# Aminoacyl-tRNA hydrolase (Dmel\CG17327) in Drosophila melanogaster

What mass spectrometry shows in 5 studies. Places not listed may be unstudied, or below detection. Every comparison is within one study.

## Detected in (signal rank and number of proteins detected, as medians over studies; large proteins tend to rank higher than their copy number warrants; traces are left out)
* prepupa; #4200 of 6900 (1 study)

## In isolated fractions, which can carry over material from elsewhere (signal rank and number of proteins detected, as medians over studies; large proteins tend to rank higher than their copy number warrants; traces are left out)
* Kc167 cells, nucleus; #1000 of 3600 (1 study)

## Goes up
* fat body of third instar Drosophila melanogaster larvae; POLγ exonuclease-deficient mtDNA mutator vs tamas wild-type control: 2.1× (n=4)
* whole third instar Drosophila melanogaster larvae; POLγ exonuclease-deficient mtDNA mutator vs tamas wild-type control: 1.6× (n=4)
* wing imaginal discs of third-instar larvae of Drosophila melanogaster; RpS3 heterozygous mutant vs wild type: 2.8× (n=3)

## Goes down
* indirect flight muscles of adult Drosophila melanogaster; salm knockdown vs wild type: 2.4× (n=2)